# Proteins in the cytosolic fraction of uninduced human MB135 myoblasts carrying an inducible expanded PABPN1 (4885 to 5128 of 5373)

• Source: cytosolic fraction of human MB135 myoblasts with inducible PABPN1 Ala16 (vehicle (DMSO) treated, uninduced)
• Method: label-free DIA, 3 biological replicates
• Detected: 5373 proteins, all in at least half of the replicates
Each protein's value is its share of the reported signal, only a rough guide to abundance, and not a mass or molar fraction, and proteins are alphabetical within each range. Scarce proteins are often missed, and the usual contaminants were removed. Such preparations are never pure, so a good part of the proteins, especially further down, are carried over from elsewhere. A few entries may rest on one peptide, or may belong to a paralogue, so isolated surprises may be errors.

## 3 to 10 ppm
symbol,protein name,annotated in
ABCD4,Lysosomal cobalamin transporter ABCD4,endoplasmic reticulum and lysosome
ADGRB1,Adhesion G protein-coupled receptor B1,cell membrane and cell projection
AKAP10,"A-kinase anchor protein 10, mitochondrial",mitochondrion and membrane
AKAP8,A-kinase anchor protein 8,nucleus and nucleolus
AMFR,E3 ubiquitin-protein ligase AMFR,endoplasmic reticulum
ANAPC5,Anaphase-promoting complex subunit 5,nucleus and cytoplasm
ANKRD44,Serine/threonine-protein phosphatase 6 regulatory ankyrin repeat subunit B,
AP5B1,AP-5 complex subunit beta-1,
APOBEC3B,DNA dC->dU-editing enzyme APOBEC-3B,nucleus
ARFRP1,ADP-ribosylation factor-related protein 1,Golgi
ARHGAP29,Rho GTPase-activating protein 29,
ARHGEF10L,Rho guanine nucleotide exchange factor 10-like protein,cytoplasm
ARID1A,AT-rich interactive domain-containing protein 1A,nucleus
ARID2,AT-rich interactive domain-containing protein 2,nucleus
ARV1,Protein ARV1,endoplasmic reticulum
ASB3,Ankyrin repeat and SOCS box protein 3,cytoplasm
ASPM,Abnormal spindle-like microcephaly-associated protein,cytoplasm and cytoskeleton
ATF6B,Cyclic AMP-dependent transcription factor ATF-6 beta,endoplasmic reticulum and nucleus
ATP11B,Phospholipid-transporting ATPase IF,recycling endosome membrane and early endosome
BAG1,BAG family molecular chaperone regulator 1,nucleus and cytoplasm
BBS2,BBSome complex member BBS2,cell projection and cilium membrane
BRAT1,Integrator complex assembly factor BRAT1,nucleus and cytoplasm
C1orf50,Uncharacterized protein C1orf50,
C5orf22,UPF0489 protein C5orf22,
CASKIN2,Caskin-2,cytoplasm
CCDC8,Coiled-coil domain-containing protein 8,cytoplasm and cytoskeleton
CCNYL1,Cyclin-Y-like protein 1,cell membrane
CD276,CD276 antigen,membrane
CD68,Macrosialin,cell membrane and endosome membrane
CDAN1,Codanin-1,cytoplasm and nucleus
CENPH,Centromere protein H,nucleus and chromosome
CEP112,Centrosomal protein of 112 kDa,cytoplasm and cytoskeleton
CES1P1,Putative inactive carboxylesterase 4,secreted
CHD8,Chromodomain-helicase-DNA-binding protein 8,nucleus
CHRAC1,Chromatin accessibility complex protein 1,nucleus
CIC,Protein capicua homolog,nucleus
CIP2A,Protein CIP2A,cytoplasm and chromosome
CLEC11A,C-type lectin domain family 11 member A,cytoplasm and secreted
COA6,Cytochrome c oxidase assembly factor 6 homolog,mitochondrion
COL4A1,Collagen alpha-1(IV) chain,secreted and extracellular space
CRADD,Death domain-containing protein CRADD,cytoplasm and nucleus
CTR9,RNA polymerase-associated protein CTR9 homolog,nucleus
CYB5R4,Cytochrome b5 reductase 4,endoplasmic reticulum
DDX59,Probable ATP-dependent RNA helicase DDX59,cytoplasm and nucleus
DHX40,Probable ATP-dependent RNA helicase DHX40,
DLG5,Disks large homolog 5,cell junction and cell membrane
DMXL2,DmX-like protein 2,cytoplasmic vesicle and secretory vesicle
DPF2,Zinc finger protein ubi-d4,nucleus and cytoplasm
DPP8,Dipeptidyl peptidase 8,cytoplasm
EDNRB,Endothelin receptor type B,cell membrane
ELF1,ETS-related transcription factor Elf-1,nucleus
ELL,RNA polymerase II elongation factor ELL,nucleus and cajal body
ELP6,Elongator complex protein 6,cytoplasm and nucleus
ENPP5,Ectonucleotide pyrophosphatase/phosphodiesterase family member 5,secreted and membrane
ERO1B,ERO1-like protein beta,endoplasmic reticulum
ETFRF1,Electron transfer flavoprotein regulatory factor 1,mitochondrion
EXT2,Exostosin-2,Golgi and endoplasmic reticulum
FAM234A,Protein FAM234A,membrane
FBXL17,F-box/LRR-repeat protein 17,cytoplasm and nucleus
FOSL2,Fos-related antigen 2,nucleus
GAS1,Growth arrest-specific protein 1,cell membrane
GATAD2B,Transcriptional repressor p66-beta,nucleus and chromosome
GET1,Guided entry of tail-anchored proteins factor 1,endoplasmic reticulum
GINM1,Glycoprotein integral membrane protein 1,membrane
GINS3,DNA replication complex GINS protein PSF3,nucleus and chromosome
GPAM,"Glycerol-3-phosphate acyltransferase 1, mitochondrial",mitochondrion
GPAT3,Glycerol-3-phosphate acyltransferase 3,endoplasmic reticulum
GPATCH8,G patch domain-containing protein 8,
GPM6B,Neuronal membrane glycoprotein M6-b,cell membrane
GPRIN3,G protein-regulated inducer of neurite outgrowth 3,
GRAMD1A,Protein Aster-A,endoplasmic reticulum and cell membrane
GSTM4,Glutathione S-transferase Mu 4,cytoplasm
GTF2H4,General transcription factor IIH subunit 4,nucleus
H1-0,Histone H1.0,nucleus and chromosome
H2AX/H2AC21,Histone H2AX,nucleus and chromosome
HAX1,HCLS1-associated protein X-1,mitochondrion and endoplasmic reticulum
HCLS1,Hematopoietic lineage cell-specific protein,membrane and cytoplasm
HDAC3,Histone deacetylase 3,nucleus and chromosome
HDAC7,Histone deacetylase 7,nucleus and cytoplasm
HMGCS1,"Hydroxymethylglutaryl-CoA synthase, cytoplasmic",cytoplasm
HOXD8/HOXB8/HOXC8,Homeobox protein Hox-D8,nucleus
HPS3,BLOC-2 complex member HPS3,cytoplasm and cytosol
INSR,Insulin receptor,cell membrane and late endosome
INTS11,Integrator complex subunit 11,nucleus and cytoplasm
INTS14,Integrator complex subunit 14,nucleus
IP6K1,Inositol hexakisphosphate kinase 1,cytoplasm and nucleus
IQSEC1,IQ motif and SEC7 domain-containing protein 1,cytoplasm and nucleus
JUNB,Transcription factor JunB,nucleus
JUND,Transcription factor JunD,nucleus
KCTD9,BTB/POZ domain-containing protein KCTD9,
KIF15,Kinesin-like protein KIF15,cytoplasm and cytoskeleton
KIN,DNA/RNA-binding protein KIN17,nucleus and cytoplasm
KPTN,KICSTOR complex protein kaptin,lysosome and cell projection
KSR1,Kinase suppressor of Ras 1,cytoplasm and membrane
LIMK1,LIM domain kinase 1,cytoplasm and nucleus
LIN37,Protein lin-37 homolog,
LIN9,Protein lin-9 homolog,nucleus and nucleoplasm
LONP2,"Lon protease homolog 2, peroxisomal",peroxisome
LOXL2,Lysyl oxidase homolog 2,secreted and extracellular space
LRRC14,Leucine-rich repeat-containing protein 14,cytoplasm
LSM7,U6 snRNA-associated Sm-like protein LSm7,nucleus
LSP1,Lymphocyte-specific protein 1,cell membrane
MAPK8IP3,C-Jun-amino-terminal kinase-interacting protein 3,cytoplasm and Golgi
MASTL,Serine/threonine-protein kinase greatwall,cytoplasm and cytoskeleton
MFSD14B,Hippocampus abundant transcript-like protein 1,membrane
MICOS13,MICOS complex subunit MIC13,mitochondrion
MIDEAS,Mitotic deacetylase-associated SANT domain protein,nucleus
MNAT1,CDK-activating kinase assembly factor MAT1,nucleus
MON1B,Vacuolar fusion protein MON1 homolog B,
MPDZ,Multiple PDZ domain protein,cell membrane and apical cell membrane
MTARC1/MTARC2,Mitochondrial amidoxime-reducing component 1,mitochondrion and membrane
MTHFD2,"Bifunctional methylenetetrahydrofolate dehydrogenase/cyclohydrolase, mitochondrial",mitochondrion
MTRES1,Mitochondrial transcription rescue factor 1,mitochondrion
MYO18B,Unconventional myosin-XVIIIb,cytoplasm and nucleus
MYO7B,Unconventional myosin-VIIb,cytoplasm and cytoskeleton
MYOD1,Myoblast determination protein 1,nucleus
NBEAL1,Neurobeachin-like protein 1,
NBN,Nibrin,nucleus and chromosome
NDUFAF5,"Arginine-hydroxylase NDUFAF5, mitochondrial",mitochondrion
NDUFAF7,"Protein arginine methyltransferase NDUFAF7, mitochondrial",mitochondrion
NDUFB1,NADH dehydrogenase [ubiquinone] 1 beta subcomplex subunit 1,mitochondrion
NFAT5,Nuclear factor of activated T-cells 5,nucleus and cytoplasm
NFX1,Transcriptional repressor NF-X1,nucleus
NSMCE1,Non-structural maintenance of chromosomes element 1 homolog,nucleus and chromosome
NSRP1,Nuclear speckle splicing regulatory protein 1,nucleus
NSUN5,28S rRNA (cytosine-C(5))-methyltransferase,nucleus and nucleolus
NUDT9,"ADP-ribose pyrophosphatase, mitochondrial",mitochondrion
ORC2,Origin recognition complex subunit 2,nucleus
ORC3,Origin recognition complex subunit 3,nucleus and chromosome
PARP14,Protein mono-ADP-ribosyltransferase PARP14,nucleus and cytoplasm
PCF11,Pre-mRNA cleavage complex 2 protein Pcf11,nucleus
PCLAF,PCNA-associated factor,nucleus and cytoplasm
PCMTD2,Protein-L-isoaspartate O-methyltransferase domain-containing protein 2,cytoplasm
PDK3,"[Pyruvate dehydrogenase (acetyl-transferring)] kinase isozyme 3, mitochondrial",mitochondrion
PHKA1,"Phosphorylase b kinase regulatory subunit alpha, skeletal muscle isoform",cell membrane
PIGN,GPI ethanolamine phosphate transferase 1,endoplasmic reticulum
PIK3R2,Phosphatidylinositol 3-kinase regulatory subunit beta,
PLXND1,Plexin-D1,cell membrane and cell projection
PMS2,Mismatch repair endonuclease PMS2,nucleus
POLA2,DNA polymerase alpha subunit B,nucleus
POLR3A,DNA-directed RNA polymerase III subunit RPC1,nucleus and cytoplasm
POLR3C,DNA-directed RNA polymerase III subunit RPC3,nucleus
POLR3D,DNA-directed RNA polymerase III subunit RPC4,nucleus
POLRMT,"DNA-directed RNA polymerase, mitochondrial",mitochondrion
POMK,Protein O-mannose kinase,endoplasmic reticulum
PPP6R2,Serine/threonine-protein phosphatase 6 regulatory subunit 2,cytoplasm
PRORP,Mitochondrial ribonuclease P catalytic subunit,mitochondrion
PSTPIP2,Proline-serine-threonine phosphatase-interacting protein 2,cytoplasm and membrane
PUM2,Pumilio homolog 2,cytoplasm and cytoplasmic granule
PYGO2,Pygopus homolog 2,nucleus
QSER1,Glutamine and serine-rich protein 1,chromosome
RAB30,Ras-related protein Rab-30,membrane and Golgi
RAB37,Ras-related protein Rab-37,cytoplasmic vesicle and cell projection
RAD51,DNA repair protein RAD51 homolog 1,nucleus and cytoplasm
RALGAPA1,Ral GTPase-activating protein subunit alpha-1,cytoplasm and nucleus
RALGAPB,Ral GTPase-activating protein subunit beta,
RBBP5,Retinoblastoma-binding protein 5,nucleus
RCCD1,RCC1 domain-containing protein 1,chromosome
REPIN1,DNA-binding protein REPIN1,nucleus and cytoplasm
RICTOR,Rapamycin-insensitive companion of mTOR,cell membrane and endoplasmic reticulum
RMND1,Required for meiotic nuclear division protein 1 homolog,mitochondrion
RNASET2,Ribonuclease T2,secreted and lysosome
RNGTT,mRNA-capping enzyme,nucleus
ROBO1,Roundabout homolog 1,cell membrane and cell projection
RRP1B,Ribosomal RNA processing protein 1 homolog B,nucleus and nucleolus
SAP130,Histone deacetylase complex subunit SAP130,nucleus
SCO2,"Protein SCO2 homolog, mitochondrial",mitochondrion
SDC2,Syndecan-2,membrane
SDE2,Splicing regulator SDE2,nucleus and cytoplasm
SEMA6B,Semaphorin-6B,cell membrane
SERINC3,Serine incorporator 3,cell membrane and Golgi
SESN1,Sestrin-1,nucleus and cytoplasm
SESTD1,SEC14 domain and spectrin repeat-containing protein 1,
SETDB1,Histone-lysine N-methyltransferase SETDB1,nucleus and cytoplasm
SFT2D2,Vesicle transport protein SFT2B,membrane
SFXN4,Sideroflexin-4,mitochondrion
SIRT5,"NAD-dependent protein deacylase sirtuin-5, mitochondrial",mitochondrion and cytoplasm
SKA3,Spindle and kinetochore-associated protein 3,cytoplasm and cytoskeleton
SLC16A7,Monocarboxylate transporter 2,cell membrane and basolateral cell membrane
SLC25A51,Mitochondrial nicotinamide adenine dinucleotide transporter SLC25A51,mitochondrion
SLC26A2,Sulfate transporter,cell membrane and apical cell membrane
SLC2A10,"Solute carrier family 2, facilitated glucose transporter member 10",endomembrane system and cytoplasm
SLC35B3,Adenosine 3'-phospho 5'-phosphosulfate transporter 2,Golgi
SLC4A4,Electrogenic sodium bicarbonate cotransporter 1,basolateral cell membrane and cell membrane
SMARCAL1,SWI/SNF-related matrix-associated actin-dependent regulator of chromatin subfamily A-like protein 1,nucleus
SMIM13,Small integral membrane protein 13,membrane
SNX25,Sorting nexin-25,endosome membrane
SORBS2,Sorbin and SH3 domain-containing protein 2,cytoplasm and perinuclear region
SPIRE1,Protein spire homolog 1,cytoplasm and cytoskeleton
SRC,Proto-oncogene tyrosine-protein kinase Src,cell membrane and mitochondrion
STK38L,Serine/threonine-protein kinase 38-like,cytoplasm and cytoskeleton
SYNRG,Synergin gamma,cytoplasm and Golgi
TACC2,Transforming acidic coiled-coil-containing protein 2,cytoplasm and nucleus
TBC1D1,TBC1 domain family member 1,nucleus
TBC1D10A,TBC1 domain family member 10A,cell projection and microvillus
TBC1D4,TBC1 domain family member 4,cytoplasm
TCF12,Transcription factor 12,nucleus
TMEM108,Transmembrane protein 108,membrane and postsynaptic density
TMEM259,Membralin,endoplasmic reticulum
TMEM70,"Transmembrane protein 70, mitochondrial",mitochondrion
TMPPE,Transmembrane protein with metallophosphoesterase domain,membrane
TNRC6A,Trinucleotide repeat-containing gene 6A protein,cytoplasm and p-body
TOE1,Target of EGR1 protein 1,nucleus and nucleolus
TOP2B,DNA topoisomerase 2-beta,nucleus and nucleolus
TOP3A,DNA topoisomerase 3-alpha,mitochondrion
TOX4,TOX high mobility group box family member 4,nucleus and chromosome
TPRN,Taperin,cell projection and stereocilium
TPST2,Protein-tyrosine sulfotransferase 2,Golgi
TRAFD1,TRAF-type zinc finger domain-containing protein 1,
TSPAN6,Tetraspanin-6,membrane
TTC13,Tetratricopeptide repeat protein 13,
TUBGCP5,Gamma-tubulin complex component 5,cytoplasm and cytoskeleton
UBAP1,Ubiquitin-associated protein 1,cytoplasm and cytosol
UBE2J1,Ubiquitin-conjugating enzyme E2 J1,endoplasmic reticulum
UBP1,Upstream-binding protein 1,nucleus
UNC119B,Protein unc-119 homolog B,cell projection and cilium
URGCP,Up-regulator of cell proliferation,cytoplasm and nucleus
USP28,Ubiquitin carboxyl-terminal hydrolase 28,nucleus and nucleoplasm
VRK2,Serine/threonine-protein kinase VRK2,cytoplasm and endoplasmic reticulum
WBP1L,WW domain binding protein 1-like,membrane
WDR24,GATOR2 complex protein WDR24,lysosome
WDR4,tRNA (guanine-N(7)-)-methyltransferase non-catalytic subunit WDR4,nucleus and chromosome
WDR41,WD repeat-containing protein 41,cytoplasm
WEE1,Wee1-like protein kinase,nucleus
YAF2,YY1-associated factor 2,nucleus
YRDC,Threonylcarbamoyl-AMP synthase,cytoplasm and mitochondrion
ZFYVE1,Zinc finger FYVE domain-containing protein 1,Golgi and endoplasmic reticulum
ZNF330,Zinc finger protein 330,nucleus and nucleolus
ZNF608,Zinc finger protein 608,

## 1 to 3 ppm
gene,protein name,annotated in
ABTB2,Ankyrin repeat and BTB/POZ domain-containing protein 2,
CEP192,Centrosomal protein of 192 kDa,cytoplasm and cytoskeleton
CFH,Complement factor H,secreted
CHD2,Chromodomain-helicase-DNA-binding protein 2,nucleus
CLEC16A,Protein CLEC16A,endosome membrane and lysosome
COIL,Coilin,nucleus and cajal body
CPEB4,Cytoplasmic polyadenylation element-binding protein 4,cytoplasm and cell projection
DIP2A,Disco-interacting protein 2 homolog A,cell membrane and mitochondrion
FGGY,FGGY carbohydrate kinase domain-containing protein,
KIF20A,Kinesin-like protein KIF20A,Golgi and cytoplasm
MYH2,Myosin-2,cytoplasm and myofibril
PRPF18,Pre-mRNA-splicing factor 18,nucleus
RBPMS,RNA-binding protein with multiple splicing,nucleus and cytoplasm
SPAST,Spastin,membrane and endoplasmic reticulum
WDR62,WD repeat-containing protein 62,nucleus and cytoplasm